**Ahcy (Adenosylhomocysteinase) in Rattus norvegicus**

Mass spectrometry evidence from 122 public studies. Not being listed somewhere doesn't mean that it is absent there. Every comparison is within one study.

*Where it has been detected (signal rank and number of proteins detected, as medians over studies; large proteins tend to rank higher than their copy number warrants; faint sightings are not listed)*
- Sertoli cells; rank 43 of 4400 (1 study)
- liver; rank 52 of 3000 (14 studies, middle half 45 to 61)
- heart primordium; rank 100 of 7200 (1 study)
- spermatocytes; rank 98 of 4300 (1 study)
- primary hepatocytes; rank 71 of 2200 (1 study)
- PC12 cells; rank 92 of 3600 (3 studies, 71 to 400)
- oligodendrocyte precursor cells; rank 96 of 3400 (1 study)
- spermatids; rank 120 of 4200 (1 study)
- primitive heart tube; rank 170 of 7100 (1 study)
- RCS cells; rank 120 of 3400 (1 study)
- INS-1 cells; rank 150 of 5000 (1 study)
- liver microtissues; rank 63 of 880 (1 study)
- cultured neuronal cells; rank 190 of 6300 (1 study)
- neurointermediate lobe of pituitary; rank 230 of 7400 (2 studies, 210 to 250)
- INS-1E cells; rank 240 of 6300 (2 studies, 95 to 380)
- kidney; rank 190 of 4000 (6 studies, 120 to 430)
- INS-1 832/13 cells; rank 180 of 3200 (1 study)
- medial prefrontal cortex; rank 220 of 4500 (1 study)
- lung; rank 250 of 5100 (3 studies, 140 to 330)
- colon; rank 150 of 1800 (1 study)
- spleen; rank 180 of 2600 (1 study)
- prostate; rank 240 of 3900 (1 study)
- frontal cortex; rank 310 of 5800 (2 studies, 200 to 420)
- kidney tubules; rank 330 of 5900 (1 study)
- trigeminal ganglion; rank 300 of 4800 (1 study)
- cochlea; rank 200 of 2000 (1 study)
- ovary; rank 220 of 2400 (1 study)
- retina; rank 110 of 520 (2 studies, 83 to 130)
- testis; rank 260 of 3000 (4 studies, 150 to 310)
- nucleus accumbens; rank 390 of 5900 (2 studies, 300 to 490)
- medial amygdala; rank 340 of 4500 (1 study)
- lateral septum; rank 320 of 3800 (1 study)
- right atrium; rank 400 of 5700 (1 study)
- glomerulus; rank 420 of 6200 (1 study)
- left atrium; rank 420 of 5600 (1 study)
- brain; rank 340 of 3200 (9 studies, middle half 290 to 520)
- bronchoalveolar lavage fluid; rank 130 of 470 (1 study)
- hippocampus; rank 410 of 4000 (11 studies, middle half 370 to 470)
- cardiomyocyte-neuron co-culture; rank 340 of 2500 (1 study)
- cardiomyocytes; rank 410 of 3500 (4 studies, 320 to 830)
- spinal cord; rank 530 of 5500 (4 studies, 350 to 1500)
- ependymal cells; rank 240 of 1100 (1 study)
- cardiac fibroblasts; rank 380 of 2800 (1 study)
- NR8383 cells; rank 430 of 3700 (2 studies, 360 to 510)
- R28 cells; rank 470 of 4200 (1 study)
- skeletal muscle; rank 400 of 2600 (2 studies, 350 to 450)
- astrocytes; rank 380 of 2200 (2 studies, 220 to 530)
- left ventricle; rank 610 of 5400 (1 study)
- cortical neurons; rank 490 of 3300 (2 studies, 440 to 540)
- neocortex; rank 500 of 3300 (1 study)
- C6 cells; rank 340 of 1300 (1 study)
- muscle; rank 360 of 1400 (1 study)
- visual cortex; rank 410 of 1900 (1 study)
- right ventricle; rank 540 of 3200 (2 studies, 480 to 600)
- spinal dorsal horn; rank 400 of 1700 (1 study)
- heart; rank 570 of 3100 (12 studies, middle half 470 to 660)
- heart left ventricle; rank 610 of 3300 (4 studies, 540 to 1000)
- submandibular gland; rank 840 of 4700 (1 study)
- urine; rank 540 of 1900 (1 study)
- cerebellum molecular layer; rank 910 of 5100 (1 study)
- NR8383 macrophages; rank 460 of 1300 (1 study)
- bone marrow mesenchymal stromal cells; rank 1100 of 7300 (1 study)
- thymus; rank 800 of 3800 (1 study)
- skin; rank 370 of 780 (1 study)
- cerebellar white matter; rank 930 of 4900 (1 study)
- plantaris muscle; rank 450 of 1100 (1 study)
- periodontal ligament; rank 360 of 600 (1 study)
- atrial cardiomyocytes; rank 990 of 4400 (1 study)
- cerebral cortex; rank 950 of 3900 (1 study)
- heart ventricle; rank 720 of 2100 (1 study)
- tibialis anterior muscle; rank 420 of 640 (1 study)
- cerebrospinal fluid; rank 530 of 990 (1 study)

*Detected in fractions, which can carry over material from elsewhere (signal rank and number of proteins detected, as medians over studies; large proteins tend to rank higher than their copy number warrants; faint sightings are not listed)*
- INS-1E cells, cytoplasm; rank 200 of 6800 (1 study)
- juxtamedullary renal cortex, depleted of abundant proteins; rank 100 of 1500 (1 study)
- outer renal cortex, depleted of abundant proteins; rank 110 of 1500 (1 study)
- prefrontal cortex, cytosol; rank 120 of 1200 (2 studies)
- primary hepatocytes, culture medium; rank 110 of 720 (1 study)
- frontal cortex, synaptosomes; rank 330 of 6700 (1 study)
- liver, microsomes; rank 300 of 5400 (1 study)
- PC12 cells, culture medium; rank 190 of 1900 (1 study)
- prefrontal cortex, synaptosol; rank 150 of 850 (1 study)
- cultured neuronal cells, culture medium; rank 300 of 2900 (1 study)
- prefrontal cortex, non-synaptic mitochondria; rank 200 of 960 (1 study)
- hippocampus, synaptoneurosomes; rank 470 of 3800 (1 study)
- striatum, membranes; rank 430 of 2400 (1 study)
- prefrontal cortex, synaptosomes; rank 490 of 1800 (1 study)
- cultured neurons, membranes; rank 590 of 2300 (1 study)
- L6 myoblasts, membranes; rank 1200 of 6200 (1 study)

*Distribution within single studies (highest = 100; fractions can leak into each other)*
- liver 100, kidney 32, spleen 20, lung 16, down to heart 5
- kidney 100, lung 44, testis 44, skeletal muscle 34
- liver 100, kidney 26, testis 18, brain 14
- fractions of INS-1E cells: cytoplasm 100, whole 39, membranes 1, nucleus 1

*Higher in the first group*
- myocardial infarction vs sham operation, 15 days after operation — heart tissue of rats — 1.9-fold (n=3)
- 15 days vs day of myocardial infarction, untreated — heart tissue of rats — 2-fold (n=3)

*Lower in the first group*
- bile acid diet (1% w/w, 10 days) vs control diet — colonic epithelial cells isolated from male Wistar Munich rats — 1.3-fold (n=5)
- 3 days of differentiation vs undifferentiated myoblasts — membrane-enriched fraction of rat L6 myoblast cell line differentiated into myotubes — 1.3-fold (n=3)

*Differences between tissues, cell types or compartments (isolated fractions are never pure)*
- synaptic vesicle fraction vs synaptosome fraction — Rattus norvegicus brain — 3.9-fold lower (n=3)
- brain vs liver — Rattus norvegicus — 6.4-fold lower (n=3)
- defect callus with scaffold vs contralateral bone, diabetic rats, 21 days — femoral bone tissue of rats — 1.8-fold lower (n=4)
- cytoplasm vs total lysate — Rattus norvegicus INS-1E cells — 1.9-fold higher (n=3)
- membrane fraction vs total lysate — Rattus norvegicus INS-1E cells — 56-fold lower (n=3)
- nucleus vs total lysate — Rattus norvegicus INS-1E cells — 46-fold lower (n=3)
- kidney vs lung — Rattus norvegicus — 2.2-fold higher (n=8, technical repeats)
- kidney vs liver — Rattus norvegicus — 3.5-fold lower (n=3)
- liver vs brain — Rattus norvegicus — 9.8-fold higher (n=8, technical repeats)
- lung vs kidney — Rattus norvegicus — 2.4-fold lower (n=4)
- skeletal muscle vs liver, both fresh frozen — Rattus norvegicus — 10-fold lower (n=4)
- skeletal muscle vs heart — Rattus norvegicus — 2.9-fold higher (n=8, technical repeats)
- leg muscle vs kidney — Rattus norvegicus — 2.7-fold lower (n=4)
- testis vs liver, both fresh frozen — Rattus norvegicus — 6.8-fold lower (n=4)
- testis vs kidney — Rattus norvegicus — 2.2-fold lower (n=4)
- testis vs liver — Rattus norvegicus — 5.2-fold lower (n=3)